Homo sapiens MFS-type transporter SLC18B1 (SLC18B1) [Q6NT16]

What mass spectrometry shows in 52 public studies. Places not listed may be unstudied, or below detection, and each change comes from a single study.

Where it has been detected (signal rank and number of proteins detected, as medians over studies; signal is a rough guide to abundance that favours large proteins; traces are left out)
NCI-H2030 cells; rank 770 of 6200 (1 study)
iPSC-derived macrophages; rank 2800 of 9100 (1 study)
SW620 cells; rank 3100 of 6500 (1 study)
imBMEP-A cells; rank 2300 of 3500 (1 study)
iPSC-derived cardiomyocytes; rank 4200 of 11000 (1 study)
Huh7 cells; rank 3800 of 8200 (3 studies, 2400 to 4100)
PSN1 cells; rank 4300 of 8900 (1 study)
jejunal enteroids; rank 4200 of 6700 (1 study)
differentiated neural progenitor cells; rank 4000 of 5900 (1 study)
K562 cells; rank 4300 of 6600 (2 studies, 4100 to 4500)
embryonic stem cells; rank 4500 of 7200 (1 study)
T-REx-293 cells; rank 5100 of 8900 (1 study)
melanoma cells; rank 4700 of 7400 (1 study)
induced pluripotent stem cells; rank 5100 of 7900 (2 studies, 4700 to 5400)
HEK293 cells; rank 5200 of 8200 (5 studies, 3500 to 6100)
HCT116 cells; rank 5100 of 7700 (2 studies, 4800 to 5300)
HT-29 cells; rank 5900 of 9100 (3 studies, 2300 to 6000)
prostate cancer cells; rank 6700 of 9600 (1 study)

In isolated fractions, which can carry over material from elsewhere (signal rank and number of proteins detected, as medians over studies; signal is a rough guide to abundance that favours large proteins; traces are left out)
A549 cells, late endosomes (Homo sapiens with Influenza A virus); rank 210 of 7200 (1 study)
HEK293T cells, lysosomes; rank 170 of 2700 (1 study)
K562 cells, lysosomes; rank 300 of 3700 (1 study)
A549 cells, early endosomes (Homo sapiens with Influenza A virus); rank 1000 of 7400 (1 study)

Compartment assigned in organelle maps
Golgi apparatus, including endosome and lysosome (UniProt gives cytoplasmic vesicle and secretory vesicle membrane); HCC827 cells, NCI-H322 cells, U251 cells
lysosome (UniProt gives cytoplasmic vesicle and secretory vesicle membrane); HEK293 cells

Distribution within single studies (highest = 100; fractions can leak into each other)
upper aerodigestive tract cancer cell lines 100, esophagus cancer cell lines 59, soft tissue cancer cell lines 55, ovary cancer cell lines 41, down to bone cancer cell lines 24
REH cells 100, NALM-6 cells 94, HAL-01 cells 93, COG-LL-317 cells 92, down to KARPAS-45 cells 22
Huh7 cells 100, Hep3B cells 76, HuH-1 cells 74, PLC/PRF/5 cells 22, down to SNU-182 cells 11

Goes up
FACS-sorted erythroid cells from in vitro differentiation of human CD34+ hematopoietic stem and progenitor cells | orthochromatic stage vs polychromatophilic stage | 1.8-fold (n=4)
human HEK293T cells | cPDS vs untreated | 1.7-fold (n=5)
human induced pluripotent stem cells differentiated into keratinocytes in culture | day 17 of differentiation vs day 0 | 3.7-fold (n=5)
human K562 chronic myeloid leukemia cells and their imatinib-resistant derivative ImR | imatinib-resistant ImR vs parental K562, both drug-free | 1.6-fold (n=4)
pancreatic cells differentiated in vitro from human embryonic stem cell line HUES8 | day 59 duct-like organoids vs day 13 pancreatic progenitors | 2-fold (n=3)
human RC-K8 lymphoma cell clones | ZNF217 knockout vs wild type | 2.9-fold (n=4)
human SW620 colorectal adenocarcinoma cells vs human SW480 colorectal adenocarcinoma cells | SW620 vs SW480 cells | 1.3-fold (n=3)

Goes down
brain organoids derived from human induced pluripotent stem cells | prototypic OROV BeAn infection vs mock | 2.9-fold (n=3)
mitoplasts from human HEK293 cells | ATPAF1, ATPAF2 and FMC1 triple knockout vs wild type | 1.5-fold (n=2)
lysosomes purified from human HEK293T cells | LYSET knockout vs wild type | 3-fold (n=3)
human HT-29 colorectal adenocarcinoma cells | 25 µM mitragynine (24 h) vs DMSO vehicle | 2.5-fold (n=5)
human HT-29 colorectal adenocarcinoma cells | 50 µM mitragynine (24 h) vs DMSO vehicle | 2.8-fold (n=5)
human induced pluripotent stem cells differentiated into keratinocytes in culture | passage 0 vs day 17 of differentiation | 3.1-fold (n=5)
human KOLF2.1J iPSCs differentiated into neurons in culture | day 3 of neuronal differentiation vs undifferentiated iPSCs | 2.1-fold (n=5)
human KOLF2.1J iPSCs differentiated into neurons in culture | day 7 of neuronal differentiation vs undifferentiated iPSCs | 2.5-fold (n=5)
human KOLF2.1J iPSCs differentiated into neurons in culture | day 10 of neuronal differentiation vs undifferentiated iPSCs | 3.3-fold (n=5)
human KOLF2.1J iPSCs differentiated into neurons in culture | day 14 of neuronal differentiation vs undifferentiated iPSCs | 2.1-fold (n=5); this study has 2 more such comparisons
lysosomes isolated by Lyso-IP from human K562 CRISPRi cells (total lysosomal extract) | ATP6V1E1 knockdown vs non-targeting control | 1.9-fold (n=3)
human NCI-H1944 lung adenocarcinoma cells | IFN-γ (48 h) vs no IFN-γ, both with negative control siRNA | 1.4-fold (n=3)
human NCI-H1944 lung adenocarcinoma cells | IFN-γ (24 h) vs no IFN-γ, both with PTP4A1 siRNA | 1.3-fold (n=3)
human NCI-H2030 lung cancer cells | CDS2 knockout vs control sgRNA | 1.6-fold (n=4)
human induced pluripotent stem cell-derived retinal pigment epithelium monolayers | 12 h after enzymatic dissociation vs undissociated monolayer | 1.4-fold (n=3)
human induced pluripotent stem cell-derived retinal pigment epithelium monolayers | 48 h after enzymatic dissociation vs undissociated monolayer | 1.9-fold (n=3)
in vitro differentiated human SGBS adipocytes | 10 µM TBBPA vs DMSO (8 days) | 1.6-fold (n=4)
in vitro differentiated human SGBS adipocytes | 10 µM TCBPA vs DMSO (8 days) | 2.1-fold (n=4)
in vitro differentiated human SGBS adipocytes | 10 µM TCBPS vs DMSO (8 days) | 1.5-fold (n=4)

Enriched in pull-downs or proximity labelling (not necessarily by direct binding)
streptavidin pull-downs of mitochondrial fractions from human cultured cells expressing TurboID (BF) fusions | NDUFA9 pull-down vs mitochondrial-targeted control, empty vector, DMSO | 2.7-fold (n=3)
streptavidin pull-downs of mitochondrial fractions from human cultured cells expressing TurboID (BF) fusions | ATP5A pull-down vs mitochondrial-targeted control, empty vector, DMSO | 2-fold (n=3)
neutravidin pull-downs of clicked probe-labeled proteins from human epithelial cancer cells | x-alk-IAA probe with UV vs without UV | quantified only in x-alk-IAA UV (n=4)
lysosome immunoprecipitations from human 293T cells expressing tagged TMEM192 | TMEM192-3xHA vs TMEM192-2xFLAG IP, in parental cells | quantified only in PAR HA LysoIP (n=4)
lysosome immunoprecipitations from human 293T cells expressing tagged TMEM192 | TMEM192-3xHA vs TMEM192-2xFLAG IP, in TECPR2 mutant cells | quantified only in MUT HA LysoIP (n=4)

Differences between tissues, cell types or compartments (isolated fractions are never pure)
Homo sapiens A549 cells | late vs early endosomes, infected without amphotericin B | 8.1-fold higher (n=3)
Homo sapiens CD4+ T cells | membrane/organelle fraction vs cytosol, resting cells | 8.9-fold higher (n=3)

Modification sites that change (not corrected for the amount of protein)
S438 phosphorylation (Q6NT16): human RC-K8 lymphoma cell clones | ZNF217 knockout vs wild type | 1.9-fold higher (n=4)